== Trypanosoma cruzi MORN repeat-containing protein 1 (Tc00.1047053511729.60) ==

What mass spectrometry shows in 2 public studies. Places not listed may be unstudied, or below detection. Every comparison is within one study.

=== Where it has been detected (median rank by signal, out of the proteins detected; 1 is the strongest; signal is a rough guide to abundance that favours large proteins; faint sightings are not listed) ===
- amastigotes | #140 of 4700 (1 study)
- epimastigotes | #200 of 7500 (1 study)
- trypomastigotes | #210 of 3400 (1 study)
- cultured cells | #830 of 1900 (1 study)
- cultured cells | #850 of 1900 (1 study)